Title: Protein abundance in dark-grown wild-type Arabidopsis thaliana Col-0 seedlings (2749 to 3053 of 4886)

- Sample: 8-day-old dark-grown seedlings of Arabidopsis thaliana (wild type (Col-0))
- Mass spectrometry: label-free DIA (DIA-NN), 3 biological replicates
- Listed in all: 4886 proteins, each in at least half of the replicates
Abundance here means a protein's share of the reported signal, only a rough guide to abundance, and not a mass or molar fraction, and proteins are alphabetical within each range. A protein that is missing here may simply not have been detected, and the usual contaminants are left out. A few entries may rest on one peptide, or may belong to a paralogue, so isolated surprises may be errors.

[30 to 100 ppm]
gene name	protein name
3BETAHSD/D2/3BETAHSD/D1	3beta-hydroxysteroid-dehydrogenase/decarboxylase isoform 2
4CLL5	Peroxisomal OPC-8:0-CoA ligase 1
5FCL	5-formyltetrahydrofolate cyclo-ligase, mitochondrial
AAO	L-ascorbate oxidase
ABA2	Xanthoxin dehydrogenase
ABCD1	ABC transporter D family member 1
AFB3/AFB2	Protein AUXIN SIGNALING F-BOX 3
AFPH2	AFP homolog 2
AGAL2	Alpha-galactosidase 2
AHB2	Anaerobic nitrite reductase AHB2
AHL17	AT-hook motif nuclear-localized protein 17
AL7/AL6	PHD finger protein ALFIN-LIKE 7
ALIS3	ALA-interacting subunit 3
APF1	Aspartyl protease family protein 1
APG3	Peptide chain release factor APG3, chloroplastic
APK1	Adenylyl-sulfate kinase 1, chloroplastic
ARC6	Protein ACCUMULATION AND REPLICATION OF CHLOROPLASTS 6, chloroplastic
At1g05150/At2g32450	Uncharacterized TPR repeat-containing protein At1g05150
At1g06690	Uncharacterized oxidoreductase At1g06690, chloroplastic
At1g12500	Probable sugar phosphate/phosphate translocator At1g12500
At1g19430	Probable methyltransferase PMT28
At1g30440	BTB/POZ domain-containing protein At1g30440
At1g32220	Uncharacterized protein At1g32220, chloroplastic
At1g64390	Endoglucanase 6
At2g24330	Uncharacterized protein At2g24330
At2g27360	GDSL esterase/lipase At2g27360
At2g30105	LRR repeats and ubiquitin-like domain-containing protein At2g30105
At2g40090	Putative ABC1 protein At2g40090
At2g41900	Zinc finger CCCH domain-containing protein 30
At3g03070	NADH dehydrogenase [ubiquinone] iron-sulfur protein 6, mitochondrial
At3g06530	Uncharacterized protein At3g06530
At3g12130	Zinc finger CCCH domain-containing protein 36
At3g14410	Probable sugar phosphate/phosphate translocator At3g14410
At3g49140	Uncharacterized protein At3g49140
At3g58180	Deoxyhypusine hydroxylase
At4g05090	Putative 3'(2'),5'-bisphosphate nucleotidase, mitochondrial
At4g06599	Ubiquitin-like domain-containing CTD phosphatase
At4g12770/AUXI1	Auxilin-related protein 2
At4g33500	Probable protein phosphatase 2C 62
At4g36680	Small ribosomal subunit protein mL103 (rPPR7)
At5g06830	CDK5RAP3 protein homolog
At5g28040/At3g04930	Probable transcription factor At5g28040
At5g44440	Berberine bridge enzyme-like 28
At5g56590	Glucan endo-1,3-beta-glucosidase 13
At5g58800	Probable NAD(P)H dehydrogenase (quinone) FQR1-like 3
At5g63440	UPF0235 protein At5g63440
B3GALT12/B3GALT14/B3GALT13	Probable beta-1,3-galactosyltransferase 12
BRI1	Protein BRASSINOSTEROID INSENSITIVE 1
BRIX1-2/BRIX1-1	Ribosome biogenesis protein BRX1 homolog 2
BZIP16/BZIP68	bZIP transcription factor 16
CAMTA2	Calmodulin-binding transcription activator 2
CB5-A	Cytochrome b5 isoform A
CBSCBSPB1	CBS domain-containing protein CBSCBSPB1
CBSCBSPB3	CBS domain-containing protein CBSCBSPB3
CBSX6	CBS domain-containing protein CBSX6
CCS1	Cytochrome c biogenesis protein CCS1, chloroplastic
CCZ1B/CCZ1A	Vacuolar fusion protein CCZ1 homolog B
CDC73	Protein CDC73 homolog
CDKF-1	Cyclin-dependent kinase F-1
CDS1/CDS2	Phosphatidate cytidylyltransferase 1
CERK1	Chitin elicitor receptor kinase 1
CKB4	Putative casein kinase II subunit beta-4
CM1	Chorismate mutase 1, chloroplastic
CML49	Probable calcium-binding protein CML49
COG2	Conserved oligomeric Golgi complex subunit 2
COG6	Conserved oligomeric Golgi complex subunit 6
CRK19/CRK10/CRK17/…	Cysteine-rich receptor-like protein kinase 19
CRPK1/At5g48380	Cold-responsive protein kinase 1
CRWN2	Protein CROWDED NUCLEI 2
CRWN3	Protein CROWDED NUCLEI 3
CSLC4/CSLC5/CSLC6	Xyloglucan glycosyltransferase 4
CYB561B	Transmembrane ascorbate ferrireductase 2
CYP18-2	Peptidyl-prolyl cis-trans isomerase CYP18-2
CYP705A1/CYP705A12/CYP705A5	Cytochrome P450 705A1
CYP708A2	Cytochrome P450 708A2
CytHPPK/DHPS/MitHPPK/DHPS	Folate synthesis bifunctional protein
DCAF1	DDB1- and CUL4-associated factor homolog 1
DEGP8	Protease Do-like 8, chloroplastic
DEGP9	Protease Do-like 9
DEX1	Protein DEFECTIVE IN EXINE FORMATION 1
DGK5	Diacylglycerol kinase 5
DHAPRD	Glycerol-3-phosphate dehydrogenase [NAD(+)] 1, chloroplastic
DHS	Deoxyhypusine synthase
DRT101	Phosphoacetylglucosamine mutase
DTX35	Protein DETOXIFICATION 35
ECA3	Calcium-transporting ATPase 3, endoplasmic reticulum-type
EIF4B3	Eukaryotic translation initiation factor 4B3
EM6	Em-like protein GEA6
EML3/EML1	Protein EMSY-LIKE 3
ENODL13	Early nodulin-like protein 13
ERDJ2B	DnaJ protein ERDJ2B
EXPA13	Expansin-A13
FAP3	Fatty-acid-binding protein 3, chloroplastic
FC2	Ferrochelatase-2, chloroplastic
FKBP42	Peptidyl-prolyl cis-trans isomerase FKBP42
FMOGS-OX5	Flavin-containing monooxygenase FMO GS-OX5
FTSHI4	Probable inactive ATP-dependent zinc metalloprotease FTSHI 4, chloroplastic
FUT1/FUT6	Galactoside 2-alpha-L-fucosyltransferase
FXG1	Alpha-L-fucosidase 3
GALAK	Galacturonokinase
GAUT11	Hexosyltransferase GAUT11
GET1	Protein GET1
GET3D	ATPase GET3D, chloroplastic
GNA1	Glucosamine 6-phosphate N-acetyltransferase
GPDHC1/At3g07690	Glycerol-3-phosphate dehydrogenase [NAD(+)] GPDHC1, cytosolic
GPX3/GPX8	Probable glutathione peroxidase 3, mitochondrial
GSTF4	Glutathione S-transferase F4
GTE4	Transcription factor GTE4
GYRBM/GYRBC	DNA gyrase subunit B, mitochondrial
HAC12	Histone acetyltransferase HAC12
HDT4	Histone deacetylase HDT4
HMGB1	High mobility group B protein 1
HSL1	Receptor-like protein kinase HSL1
HSP22.0	22.0 kDa heat shock protein
HY2	Phytochromobilin:ferredoxin oxidoreductase, chloroplastic
ICR3	Interactor of constitutive active ROPs 3
IP5P15	Type II inositol polyphosphate 5-phosphatase 15
IPS1/IPS2/IPS3	Inositol-3-phosphate synthase isozyme 1
IQD14	Protein IQ-DOMAIN 14
ISA3	Isoamylase 3, chloroplastic
JAR1	Jasmonoyl--L-amino acid synthetase JAR1
KAI2	Probable esterase KAI2
KAKU4	Protein KAKU4
KELP	RNA polymerase II transcriptional coactivator KELP
KINB2	SNF1-related protein kinase regulatory subunit beta-2
KTI12	Protein KTI12 homolog
LARP1C	La-related protein 1C
LFG5	BI1-like protein
LIF2	Heterogeneous nuclear ribonucleoprotein Q
LIP5	Protein HOMOLOG OF MAMMALIAN LYST-INTERACTING PROTEIN 5
LOX2	Lipoxygenase 2, chloroplastic
LOX6	Lipoxygenase 6, chloroplastic
LSH6/LSH10	Protein LIGHT-DEPENDENT SHORT HYPOCOTYLS 6
LSM6B/LSM6A	Sm-like protein LSM36B
LSM8	Sm-like protein LSM8
LYK3	LysM domain receptor-like kinase 3
MAK3	N-alpha-acetyltransferase MAK3
MBF1B/MBF1A	Multiprotein-bridging factor 1b
MCM2	DNA replication licensing factor MCM2
MCM5	DNA replication licensing factor MCM5
MEB1	Membrane protein of ER body 1
MGP4	UDP-D-xylose:L-fucose alpha-1,3-D-xylosyltransferase MGP4
MIND1	Septum site-determining protein minD homolog, chloroplastic
MLO1	MLO-like protein 1
MNS3	Mannosyl-oligosaccharide 1,2-alpha-mannosidase MNS3
MOS4	Pre-mRNA-splicing factor SPF27 homolog
MSSP2	Monosaccharide-sensing protein 2
MTV1	Protein MODIFIED TRANSPORT TO THE VACUOLE 1
NADKC	Calmodulin calcium-dependent NAD kinase
ndhI	NAD(P)H-quinone oxidoreductase subunit I, chloroplastic
ndhK	NAD(P)H-quinone oxidoreductase subunit K, chloroplastic
NHX1	Sodium/hydrogen exchanger 1
NIFU1	NifU-like protein 1, chloroplastic
NPC1	Non-specific phospholipase C1
NRPB9A/NRPB9B	DNA-directed RNA polymerases II, IV and V subunit 9A
NRT2.7	High affinity nitrate transporter 2.7
NSL1/At4g24290	MACPF domain-containing protein NSL1
NSN1	Guanine nucleotide-binding protein-like NSN1
NTMC2T6.1	C2 domain-containing protein At1g53590
NUP85	Nuclear pore complex protein NUP85
OMR1	Threonine dehydratase biosynthetic, chloroplastic
ORLIKE	Protein ORANGE-LIKE, chloroplastic
P4H10	Probable prolyl 4-hydroxylase 10
P4H7	Probable prolyl 4-hydroxylase 7
PAB	Protein IN CHLOROPLAST ATPASE BIOGENESIS, chloroplastic
PABN2	Polyadenylate-binding protein 2
PBL27/PBL24/PBS1/…	Serine/threonine-protein kinase PBL27
PCBER1	Phenylcoumaran benzylic ether reductase 1
PCMP-H66	Pentatricopeptide repeat-containing protein At2g15690, mitochondrial
PDIL5-1	Protein disulfide-isomerase 5-1
PES	Pescadillo homolog
PGIP1	Polygalacturonase inhibitor 1
PMI1	Protein PLASTID MOVEMENT IMPAIRED 1
PNSL1	Photosynthetic NDH subunit of lumenal location 1, chloroplastic
POT13/POT7	Potassium transporter 13
PP16-1	16 kDa phloem protein 1
PP7	Serine/threonine-protein phosphatase 7
PRA1B3/PRA1B2	PRA1 family protein B3
PRA1B6	PRA1 family protein B6
PRA1D	PRA1 family protein D
PSA3	Photosystem I assembly factor PSA3, chloroplastic
PTAC5	Protein disulfide isomerase pTAC5, chloroplastic
PTC52	Protochlorophyllide-dependent translocon component 52, chloroplastic
PUB13	U-box domain-containing protein 13
PVA13	Vesicle-associated protein 1-3
PXN	Peroxisomal nicotinamide adenine dinucleotide carrier
RANBPM	Ran-binding protein M homolog
RBL4	RHOMBOID-like protein 4
RDL2/RDL3	Probable cysteine protease RDL2
REP	Rab escort protein 1
RFC3	Replication factor C subunit 3
RFC5	Replication factor C subunit 5
RH47	DEAD-box ATP-dependent RNA helicase 47, mitochondrial
RH5	DEAD-box ATP-dependent RNA helicase 5
RH51	DEAD-box ATP-dependent RNA helicase 51
RH53/RH9	DEAD-box ATP-dependent RNA helicase 53, mitochondrial
RLP29	Receptor like protein 29
RPS16B/RPS16A	Small ribosomal subunit protein uS9y
RRP44A	Exosome complex exonuclease RRP44 homolog A
RTNLB11	Reticulon-like protein B11
SBT4.14	Subtilisin-like protease SBT4.14
SFC1	Mitochondrial succinate-fumarate transporter 1
SIA1	Sialyltransferase-like protein 1
SKI2	DExH-box ATP-dependent RNA helicase DExH11
SMC1	Structural maintenance of chromosomes protein 1
SOBIR1	Leucine-rich repeat receptor-like serine/threonine/tyrosine-protein kinase SOBIR1
SPHK2/SPHK1	Sphingosine kinase 2
SPI/BCHA2	Protein SPIRRIG
SSL11	Protein STRICTOSIDINE SYNTHASE-LIKE 11
SSL3	Protein STRICTOSIDINE SYNTHASE-LIKE 3
SSL5/SSL4	Protein STRICTOSIDINE SYNTHASE-LIKE 5
STL1/STL2	Probable glycosyltransferase STELLO1
STR4A	Rhodanese-like domain-containing protein 4A, chloroplastic
SUN1	SUN domain-containing protein 1
SUS5/SUS6	Sucrose synthase 5
SWEETIE	Protein SWEETIE
SYP21	Syntaxin-21
TAAC	Thylakoid ADP,ATP carrier protein, chloroplastic
TAF15	Transcription initiation factor TFIID subunit 15
TBL38	Protein trichome birefringence-like 38
THO2	THO complex subunit 2
TOL6	TOM1-like protein 6
TOM20-3	Mitochondrial import receptor subunit TOM20-3
TOM7-1	Mitochondrial import receptor subunit TOM7-1
TON2	Probable serine/threonine-protein phosphatase 2A regulatory subunit B'' subunit TON2
TOPP7/TOPP8/TOPP1/…	Serine/threonine-protein phosphatase PP1 isozyme 7
TOR	Serine/threonine-protein kinase TOR
TRM9	tRNA (carboxymethyluridine(34)-5-O)-methyltransferase
TRZ2	tRNase Z TRZ2, chloroplastic
TYRAAT1/TYRAAT2	Arogenate dehydrogenase 1, chloroplastic
UBC23	Probable ubiquitin-conjugating enzyme E2 23
UBC28	Ubiquitin-conjugating enzyme E2 28
UGT71C1/UGT71C2	Flavonol 3-O-glucosyltransferase UGT71C1
UGT71C4	Flavonol 3-O-glucosyltransferase UGT71C4
UGT73B3/UGT73B2	UDP-glycosyltransferase 73B3
UTR6	CMP-sialic acid transporter 3
VIP2/VIP1	Protein PAF1 homolog
VOZ2	Transcription factor VOZ2
VPS20.1	Vacuolar protein sorting-associated protein 20 homolog 1
VPS54	Vacuolar protein sorting-associated protein 54, chloroplastic
VPS60-2/VPS60-1	Vacuolar protein sorting-associated protein 60.2
VTE4	Tocopherol O-methyltransferase, chloroplastic
WDR26	WD repeat-containing protein 26 homolog
WHY2	Single-stranded DNA-binding protein WHY2, mitochondrial
XCT	Protein XAP5 CIRCADIAN TIMEKEEPER
XK1	D-ribulose kinase
XTH32	Probable xyloglucan endotransglucosylase/hydrolase protein 32
XTH7	Probable xyloglucan endotransglucosylase/hydrolase protein 7
XYN3	Endo-1,4-beta-xylanase 3
YBEY	Endoribonuclease YBEY, chloroplastic
Z-ISO	15-cis-zeta-carotene isomerase, chloroplastic
ZEP	Zeaxanthin epoxidase, chloroplastic

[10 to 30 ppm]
symbol	description
AAA1	Katanin p60 ATPase-containing subunit A1
AHL27	AT-hook motif nuclear-localized protein 27
ARAC3/ARAC4/ARAC5	Rac-like GTP-binding protein ARAC3
At1g10310	NADPH-dependent pterin aldehyde reductase
At2g16710	Iron-sulfur assembly protein IscA-like 1, mitochondrial
At4g24730	Manganese-dependent ADP-ribose/CDP-alcohol diphosphatase
At5g53180	Polypyrimidine tract-binding protein homolog 2
At5g62290	Chloride conductance regulatory protein ICln
AUG4	AUGMIN subunit 4
CML19	Calcium-binding protein CML19
CRK29	Cysteine-rich receptor-like protein kinase 29
CRRSP55	Cysteine-rich repeat secretory protein 55
DER1	Derlin-1
ELC	Protein ELC
ENDO5	Endonuclease 5
EXO70B1/EXO70B2	Exocyst complex component EXO70B1
FER2	Ferritin-2, chloroplastic
FKGP	Bifunctional fucokinase/GDP-fucose pyrophosphorylase
FOLB2	Dihydroneopterin aldolase 2
FPP4/FPP6	Filament-like plant protein 4
FUC1	Alpha-L-fucosidase 1
GCP3	Gamma-tubulin complex component 3
GRIK2/GRIK1	Serine/threonine-protein kinase GRIK2
GRXC1	Glutaredoxin-C1
KIN13A/KIN13B	Kinesin-like protein KIN-13A
LPEAT1	Lysophospholipid acyltransferase LPEAT1
MED18	Mediator of RNA polymerase II transcription subunit 18
MES1	Methylesterase 1
MLP165	MLP-like protein 165
NAGLU	Alpha-N-acetylglucosaminidase
NPF1.2	Protein NRT1/ PTR FAMILY 1.2
NUP214	Nuclear pore complex protein NUP214
P4H1	Prolyl 4-hydroxylase 1
PAE9	Pectin acetylesterase 9
PDLP3/PDLP2	Plasmodesmata-located protein 3
PPD2	PsbP domain-containing protein 2, chloroplastic
PRA1E	PRA1 family protein E
psaD1/PSAD2	Photosystem I reaction center subunit II-1, chloroplastic
PUX13	Plant UBX domain-containing protein 13
PUX8	Plant UBX domain-containing protein 8
RER2	Protein RETICULATA-RELATED 2, chloroplastic
RMD5	Protein RMD5 homolog
RPI1	Probable ribose-5-phosphate isomerase 1
SCPL27	Serine carboxypeptidase-like 27
TFCE	Tubulin-folding cofactor E
TIC22L	Protein TIC 22-like, chloroplastic
TIC32	Short-chain dehydrogenase TIC 32, chloroplastic
UBC4/UBC5/UBC6	Ubiquitin-conjugating enzyme E2 4
UBP2	Ubiquitin carboxyl-terminal hydrolase 2
UGT86A2	UDP-glycosyltransferase 86A2
WDR55	WD repeat-containing protein 55
XCP1	Cysteine protease XCP1
ZHD1	Zinc-finger homeodomain protein 1